SELENOM, Selenoprotein M, Homo sapiens

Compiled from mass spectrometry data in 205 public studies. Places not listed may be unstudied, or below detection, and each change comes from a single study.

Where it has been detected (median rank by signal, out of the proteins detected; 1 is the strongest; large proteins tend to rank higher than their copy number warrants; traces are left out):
- cardiac microtissue — #570 of 3300 (1 study)
- coronary artery — #430 of 880 (1 study)
- carotid artery — #710 of 2200 (1 study)
- BJ fibroblasts — #830 of 2500 (1 study)
- cerebrospinal fluid — #700 of 1600 (3 studies, 620 to 1000)
- aortic smooth muscle cells — #1300 of 5300 (1 study)
- articular chondrocytes — #1600 of 7200 (1 study)
- bone marrow plasma cells — #1200 of 3900 (1 study)
- skin fibroblasts — #1300 of 4100 (4 studies, 650 to 1900)
- endothelial colony forming cells — #1900 of 8300 (1 study)
- bone marrow mesenchymal stromal cells — #1500 of 4800 (2 studies, 1400 to 1700)
- dental pulp stem cells — #1500 of 4400 (1 study)
- Hs68 cells — #790 of 1200 (1 study)
- coronary artery smooth muscle cells — #1400 of 3600 (2 studies, 1100 to 1700)
- infrarenal aorta — #1100 of 2300 (1 study)
- jejunal mucosa — #2000 of 6400 (1 study)
- bone marrow mesenchymal stem cells — #1100 of 1700 (1 study)
- skin tumor — #2100 of 6500 (1 study)
- cancer-associated fibroblasts — #2200 of 6700 (2 studies, 2000 to 2300)
- cholangiocytes — #2300 of 7500 (1 study)
- aortic valve — #1700 of 3800 (1 study)
- mitral valve — #1500 of 3000 (1 study)
- dermal fibroblasts — #1900 of 5000 (5 studies, 1000 to 2400)
- choroid plexus organoids — #2200 of 6300 (1 study)
- gingival fibroblasts (Homo sapiens with Human alphaherpesvirus 1) — #2000 of 5200 (1 study)
- cartilage chondrocytes — #1600 of 3100 (1 study)
- 2-cell embryo — #2200 of 6100 (1 study)
- HFF-1 cells (Homo sapiens with Human betaherpesvirus 5) — #2000 of 5100 (1 study)
- thyroid — #1300 of 2200 (1 study)
- prostate tumor orthograft (Homo sapiens with Mus musculus) — #1600 of 3000 (1 study)
- iris — #1500 of 2800 (1 study)
- synovial fibroblasts — #1900 of 4100 (2 studies, 560 to 3200)
- skin — #2000 of 4700 (3 studies, 1300 to 3200)
- endometrium — #1900 of 4000 (1 study)
- exocrine pancreas — #2500 of 6700 (1 study)
- subcutaneous adipose tissue — #2100 of 4800 (2 studies, 2000 to 2300)
- temporal artery — #2000 of 4200 (1 study)
- breast — #2700 of 7300 (1 study)
- meninges — #1800 of 3100 (1 study)
- liver endothelial cells — #3000 of 8400 (1 study)
- meibomian gland carcinoma cells — #2100 of 3800 (1 study)
- cultured adipocytes — #2600 of 6000 (1 study)
- cerebral cortex — #2500 of 5500 (1 study)
- HFFF2 cells — #2800 of 6700 (1 study)
- colon — #2600 of 5800 (2 studies, 2300 to 2900)
- melanoma tumor — #1800 of 2700 (1 study)
- HFF-1 cells — #3000 of 7200 (2 studies, 2700 to 3200)
- blood outgrowth endothelial cells — #3300 of 8300 (1 study)
- femoral artery — #2200 of 3600 (1 study)
- carotid atherosclerotic plaque — #2400 of 4400 (1 study)
- kidney — #2000 of 3000 (1 study)
- pancreatic islets — #2600 of 5200 (2 studies, 1800 to 3400)
- colon submucosa/wall — #2000 of 3000 (1 study)
- thyroid gland — #2400 of 4100 (2 studies, 2100 to 2600)
- occipital artery — #2400 of 4200 (1 study)
- bone marrow mesenchymal progenitor cells — #2200 of 3500 (1 study)
- iPSC-derived astrocytes — #2800 of 5200 (1 study)
- HFFF-TERT fibroblasts (Homo sapiens with Human betaherpesvirus 5) — #3000 of 6200 (1 study)
- BeWo b30 cells — #2500 of 4000 (1 study)
- lung tumor — #3000 of 5900 (2 studies, 2900 to 3100)
- myoblasts — #2300 of 3400 (1 study)
- lung — #3700 of 8800 (3 studies, 3000 to 5900)
- breast tumor — #2700 of 4600 (5 studies, 1800 to 3800)
- cerebral organoids — #3000 of 5700 (2 studies, 2900 to 3100)
- myoblasts (Homo sapiens with Zika virus) — #2300 of 3300 (1 study)
- Purkinje cells — #2300 of 3400 (1 study)
- Tig120 fibroblasts — #2400 of 3500 (1 study)
- tumor pericytes — #3000 of 5600 (1 study)
- OV231 cells — #3500 of 7200 (1 study)
- valve interstitial cells — #3600 of 7600 (1 study)
- colorectal tumor — #4100 of 10000 (1 study)
- lentoid bodies — #3900 of 8700 (1 study)
- BJ-5ta cells — #3300 of 6400 (1 study)
- RKO cells — #3200 of 5900 (1 study)
- fibroblasts — #3300 of 6200 (2 studies, 2400 to 4100)
- mesenchymal stem cells — #3500 of 6800 (3 studies, 1600 to 4700)
- cardiac endothelial cells — #3900 of 8400 (1 study)
- pancreatic tumor — #3800 of 8200 (2 studies, 3800 to 3900)
- hippocampus — #3100 of 5300 (1 study)
- right atrium — #3100 of 5200 (1 study)
- U2OS cells — #3700 of 7200 (6 studies, 2500 to 6300)
- aortic endothelial cells — #4100 of 8600 (1 study)
- MRC-5 cells — #3400 of 5900 (1 study)
- Merkel cell carcinoma xenograft tumor (Homo sapiens with Mus musculus) — #4500 of 11000 (1 study)
- MCF7 cells — #4100 of 8900 (1 study)
- iPSC-derived midbrain dopaminergic neurons — #3700 of 6800 (2 studies, 3600 to 3700)
- Hs 578T cells — #3400 of 5800 (1 study)
- hepatic stellate cells — #3600 of 6400 (1 study)
- HCT116 cells — #4200 of 8500 (2 studies, 3900 to 4500)
- HUVEC — #4200 of 8500 (3 studies, 3900 to 5400)
- colon cancer cells — #3600 of 6100 (1 study)
- LNCaP cells — #4000 of 7600 (2 studies, 3400 to 4700)
- SK-N-SH cells (Homo sapiens with Severe acute respiratory syndrome coronavirus 2) — #3200 of 4600 (1 study)
- pancreatic stroma — #3400 of 5300 (1 study)
- colon mucosa — #3300 of 4900 (1 study)
- Huh7 cells — #4200 of 8200 (3 studies, 3200 to 5100)
- lung microvascular endothelial cells — #3200 of 4600 (1 study)
- lung endothelial cells — #4400 of 8500 (1 study)
- left atrium — #3500 of 5300 (1 study)
- HEK293 cells — #4500 of 9000 (4 studies, 3500 to 5700)
- CA1 region of hippocampus — #3500 of 5300 (1 study)
- Hep3B2.1-7 cells — #3900 of 6600 (1 study)
- umbilical vein endothelial cells — #3900 of 6500 (1 study)
- MRC-5 cells (Homo sapiens with Simian adenovirus Y25 with Severe acute respiratory syndrome coronavirus 2) — #3700 of 5900 (1 study)
- iPSC-derived cardiomyocytes — #4500 of 8800 (2 studies, 2900 to 6200)
- induced neurons — #4200 of 7600 (1 study)
- exocrine pancreas parenchyma — #3700 of 5900 (1 study)
- substantia nigra — #3500 of 5200 (1 study)
- CD4+CCR6+ T cells — #3400 of 5000 (1 study)
- kidney tubular epithelial cells — #4700 of 9200 (1 study)
- KURAMOCHI cells — #3500 of 5100 (1 study)
- A2780 cells — #4400 of 7600 (2 studies, 3800 to 4900)
- HMC3 cells — #4600 of 8100 (2 studies, 3500 to 5600)
- HT-29 cells — #4400 of 7500 (1 study)
- retinal pigment epithelium — #4300 of 7100 (1 study)
- HAP1 cells — #4500 of 7600 (1 study)
- DKFZ-BT66 cells — #3900 of 5700 (1 study)
- Panc-1 cells — #4700 of 7800 (3 studies, 3200 to 5500)
- SNU-C5 cells — #4800 of 8000 (1 study)
- ovarian tumor — #5000 of 8900 (1 study)
- synovial membrane — #4500 of 7000 (1 study)
- SNU-C5 cells (Homo sapiens with Escherichia coli) — #5100 of 9100 (1 study)
- HEK293T cells — #4300 of 6300 (5 studies, 2300 to 4900)
- A-498 cells — #4700 of 7400 (1 study)
- kidney endothelial cells — #5000 of 8500 (1 study)
- COR-L24 cells — #5100 of 8500 (1 study)
- head and neck squamous cell carcinoma tumor — #5300 of 9200 (1 study)
- PC-3 cells — #5300 of 9000 (1 study)
- prostate cancer cells — #5500 of 9600 (1 study)
- HFFF2 cells (Homo sapiens with Human betaherpesvirus 5) — #4700 of 6800 (1 study)
- brain endothelial cells — #5300 of 8500 (1 study)
- A375 cells — #4800 of 7100 (2 studies, 4100 to 5600)
- K562 cells — #5100 of 7700 (1 study)
- BT-20 cells — #5400 of 8100 (1 study)
- IMR-90 cells — #6100 of 8800 (1 study)
- LS180 cells — #7500 of 11000 (1 study)

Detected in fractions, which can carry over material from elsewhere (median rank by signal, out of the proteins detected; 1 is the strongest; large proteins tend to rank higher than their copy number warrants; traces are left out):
- bone marrow mesenchymal stromal cells, culture medium — #520 of 1900 (1 study)
- engineered vascular tissue, soluble extract — #1600 of 8100 (1 study)

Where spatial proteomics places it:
- endoplasmic reticulum — MRC-5 cells, HFFF2 cells, fibroblasts, U2OS cells, HEK293 cells

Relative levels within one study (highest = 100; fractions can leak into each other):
- SUM185PE cells 100, BT-549 cells 74, HCC1599 cells 50, HCC1937 cells 47, down to MDA-MB-468 cells 18
- SNU-387 cells 100, Huh7 cells 97, SNU-182 cells 94, PLC/PRF/5 cells 49, down to HLF cells 7
- SNU-387 cells 100, Huh7 cells 99, SNU-182 cells 95, PLC/PRF/5 cells 49, down to HLF cells 8

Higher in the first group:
- 6 Gy irradiation (48 h) vs untreated, in PBRM1 knockout cells [human 1BR3-hTERT immortalized fibroblasts]: 1.5-fold (n=2)
- gemcitabine (20 nM, 24 h) vs untreated [human A375 melanoma cells]: 1.8-fold (n=3)
- CR-1-31-B (10 nM, 36 h) vs DMSO [human A375 melanoma cells]: 1.6-fold (n=4)
- gefitinib (48 h) vs untreated, both with control siRNA [human A431 epidermoid carcinoma cells]: 1.4-fold (n=3)
- gefitinib (48 h) vs untreated, both with BCL6 siRNA [human A431 epidermoid carcinoma cells]: 1.6-fold (n=3)
- colorectal cancer vs adenoma [colorectal carcinoma tissue vs colorectal adenoma tissue]: 1.6-fold (n=30)
- cortical organoids (IDMA medium) vs undifferentiated iPSCs [10-week cortical organoids differentiated from human induced pluripotent stem cells vs human induced pluripotent stem cells (UCLiOO017-A-1 line)]: quantified only in IDMA organoid (n=3)
- cortical organoids (BrainPhys medium) vs undifferentiated iPSCs [10-week cortical organoids differentiated from human induced pluripotent stem cells vs human induced pluripotent stem cells (UCLiOO017-A-1 line)]: quantified only in BrainPhys organoid (n=3)
- embryoid body differentiation vs undifferentiated stem cells [embryoid bodies differentiated from human HS980 embryonic stem cells vs human HS980 embryonic stem cells]: 1.6-fold (n=3)
- TGFB1 (10 ng/mL, 48 h) vs untreated [human HCCLM3 hepatocellular carcinoma cells]: quantified only in TGFB1 (n=3)
- MFN2 knockout vs wild type [human HEK293 cells]: 1.7-fold (n=5)
- chronic heat stress 39 °C for 1 day vs 37 °C, Hsp90α knockout [human HEK293T cells]: 1.5-fold (n=3)
- chronic heat stress 39 °C for 1 day vs 37 °C, Hsp90β knockout [human HEK293T cells]: 1.9-fold (n=3)
- PHD2 and GSTP1 double knockout vs control [human HT29 colorectal cancer cells]: 2.2-fold (n=3)
- replicative senescent vs proliferative [total lysate of human IMR90 lung fibroblasts]: 1.6-fold (n=4)
- Inflachromene (5 days) vs untreated [proliferative early-passage human IMR90 lung fibroblasts]: 3.3-fold (n=3)
- DMAG-17 (3 days) vs untreated [proliferative early-passage human IMR90 lung fibroblasts]: 1.8-fold (n=3)
- replicative senescent vs proliferative cells [human IMR90 lung fibroblasts]: 1.6-fold (n=4)
- replicative senescence vs proliferative cells [human IMR90 lung fibroblasts]: 1.6-fold (n=4)
- day 1 vs day 0 of neuronal differentiation [H9 human embryonic stem cells differentiating into induced neurons by NGN2 induction]: 3.5-fold (n=2)
- day 2 vs day 0 of neuronal differentiation [H9 human embryonic stem cells differentiating into induced neurons by NGN2 induction]: 8.5-fold (n=2)
- day 4 vs day 0 of neuronal differentiation [H9 human embryonic stem cells differentiating into induced neurons by NGN2 induction]: 4.1-fold (n=2)
- day 6 vs day 0 of neuronal differentiation [H9 human embryonic stem cells differentiating into induced neurons by NGN2 induction]: 2.1-fold (n=2); this study has 3 more such comparisons
- day 7 of neuronal induction vs undifferentiated iPSCs [human iPSC-derived cells carrying doxycycline-inducible NGN2, cultured feeder-free]: 4.3-fold (n=3)
- iPSC-derived endothelial cells (day 21) vs undifferentiated iPSCs [human iPSC-derived endothelial cells vs human induced pluripotent stem cells]: quantified only in iEC (n=3)
- day 1 vs day 0 of doxycycline-induced NGN3 differentiation [human NGN3-inducible iPSC-derived neurons (NGN3m line) differentiated in culture]: quantified only in Day 1 (n=3)
- day 3 vs day 0 of doxycycline-induced NGN3 differentiation [human NGN3-inducible iPSC-derived neurons (NGN3m line) differentiated in culture]: quantified only in Day 3 (n=3)
- day 5 vs day 0 of doxycycline-induced NGN3 differentiation [human NGN3-inducible iPSC-derived neurons (NGN3m line) differentiated in culture]: quantified only in Day 5 (n=3)
- day 5 vs day 3 of doxycycline-induced NGN3 differentiation [human NGN3-inducible iPSC-derived neurons (NGN3m line) differentiated in culture]: 1.7-fold (n=3)
- day 4 of differentiation vs day 0 iPSCs [human Ff-I01 iPSCs differentiated into hepatocyte-like cells in 2D culture]: 1.6-fold (n=2)
- day 7 of differentiation vs day 0 iPSCs [human Ff-I01 iPSCs differentiated into hepatocyte-like cells in 2D culture]: 2.2-fold (n=3)
- day 9 of differentiation vs day 0 iPSCs [human Ff-I01 iPSCs differentiated into hepatocyte-like cells in 2D culture]: 1.4-fold (n=3)
- day 11 of differentiation vs day 0 iPSCs [human Ff-I01 iPSCs differentiated into hepatocyte-like cells in 2D culture]: 1.8-fold (n=3); this study has 3 more such comparisons
- differentiation day 4 (96 h) vs proliferating myoblasts (day -1) [immortalized human KM155C25 skeletal muscle satellite cells]: 1.3-fold (n=3)
- compound T (48 h) vs DMSO [human LNCaP cells]: 1.6-fold (n=3)
- day 15 of differentiation vs day 0, wild type [human LUHMES cells differentiated towards neurons in culture]: quantified only in WT day 15 (n=3)
- lung tumor vs normal tumor-adjacent tissue [lung tissue of non-small cell lung cancer patients]: 1.7-fold (n=25)
- TNF (24 h) vs untreated [cultured human lung microvascular endothelial cells]: 2.1-fold (n=3)
- palbociclib (7 days) vs DMSO, in serum-containing medium [human MDA-MB-231 breast cancer cells]: 1.4-fold (n=2)
- formalin-fixed paraffin-embedded vs fresh frozen preservation [WHO grade I meningioma tumour tissue from patients]: 2.3-fold (n=8)
- JWJ-01-306 (5 days) vs DMSO [human pancreatic ductal adenocarcinoma cells]: 1.5-fold (n=3)
- compound T (48 h) vs DMSO [human PC3 cells]: 1.6-fold (n=3)
- differentiated vs undifferentiated, wild type [human SH-SY5Y neuroblastoma cells]: 2.2-fold (n=3)
- FT671 vs DMSO, undifferentiated [human SH-SY5Y neuroblastoma cells]: 3.1-fold (n=3)
- retinoic acid in 10% FBS for 6 days vs undifferentiated [human SH-SY5Y neuroblastoma cells]: 1.9-fold (n=3)
- retinoic acid then retinoic acid plus TPA in 10% FBS for 6 days vs undifferentiated [human SH-SY5Y neuroblastoma cells]: 1.8-fold (n=3)
- leiomyosarcoma vs undifferentiated pleomorphic sarcoma [formalin-fixed paraffin-embedded soft tissue sarcoma tumours from patients]: 3.4-fold (n=10)
- aging vs control [human WI-38 fibroblast cells]: 3-fold

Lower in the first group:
- adrenocortical tumour vs normal adrenal tissue [adrenal gland tissue from children]: 2.2-fold (n=32)
- hESC-macrophage engraftment vs no macrophages, day 3 [engineered cardiac microtissues from human embryonic stem cell-derived cardiomyocytes and fibroblasts]: 1.7-fold (n=7)
- primary colorectal cancer tumour vs normal colon tissue [formalin-fixed paraffin-embedded tissue from colorectal cancer patients]: 2.4-fold (n=16)
- PCM554 vs control [human colon cancer epithelial cells in culture]: 1.6-fold (n=3)
- rosiglitazone vs solvent control [adipocytes differentiated in culture from stromal vascular fraction cells of human subcutaneous adipose tissue]: 3.4-fold (n=7)
- neoplastic parenchyma vs histologically healthy acinar parenchyma [microdissected parenchymal regions of pancreas from pancreatic ductal adenocarcinoma patients]: 2.2-fold (n=9)
- BRG1 knockout after 8 months vs early time point [human HCT116 colorectal cancer cells]: 1.5-fold (n=2)
- MFN2-FLAG re-expression vs MFN2 knockout [human HEK293 cells]: 1.7-fold (n=5)
- MLN4924 vs DMSO in complete medium [human HEK293T cells]: 1.7-fold (n=4)
- serum starvation (0.01% FBS, 1 day) vs complete medium [proliferative early-passage human IMR90 lung fibroblasts]: 6.6-fold (n=3)
- hydrogen peroxide (2 h, lysed 24 h later) vs untreated [proliferative early-passage human IMR90 lung fibroblasts]: 1.7-fold (n=3)
- aneurysm tissue without thrombus vs control aorta [infrarenal abdominal aorta tissue from human adults]: 2.7-fold (n=5)
- large cell neuroendocrine carcinoma vs adenocarcinoma [early-stage non-small cell lung cancer tumours]: 1.3-fold (n=10)
- TA shRNA knockdown vs wild type (10 days) [human MKL-1 Merkel cell carcinoma cells]: 1.7-fold (n=3)
- signet ring carcinoma cells vs non-cancerous epithelial cells [laser-microdissected cells from formalin-fixed prostate tissue of a patient with signet ring cell carcinoma]: 1.6-fold (n=3)
- 48 h after enzymatic dissociation vs undissociated monolayer [human induced pluripotent stem cell-derived retinal pigment epithelium monolayers]: 1.5-fold (n=3)
- MZ1-resistant vs parental [human SUM159 breast cancer cells]: 3.3-fold (n=4)

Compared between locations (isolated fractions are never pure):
- cancer-associated fibroblasts vs cancer cell lines [Homo sapiens]: 15-fold higher (n=3)
- fibroblast-like synoviocytes vs mesenchymal stromal cells [Homo sapiens]: 3.7-fold lower (n=5)